## cdc42 – Cell division control protein 42 homolog in Xenopus tropicalis

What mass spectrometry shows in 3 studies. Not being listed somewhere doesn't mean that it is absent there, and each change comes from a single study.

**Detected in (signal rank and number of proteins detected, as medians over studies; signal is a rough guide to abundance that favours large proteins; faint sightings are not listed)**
- toe tip with claw [rank 510 of 2100 (1 study)]
- toe tip [rank 580 of 2300 (1 study)]
- back skin [rank 560 of 2100 (1 study)]
- embryo [rank 900 of 1900 (1 study)]

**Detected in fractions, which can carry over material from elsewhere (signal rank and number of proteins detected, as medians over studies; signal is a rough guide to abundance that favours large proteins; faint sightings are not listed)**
- skin, stratum corneum [rank 320 of 1200 (1 study)]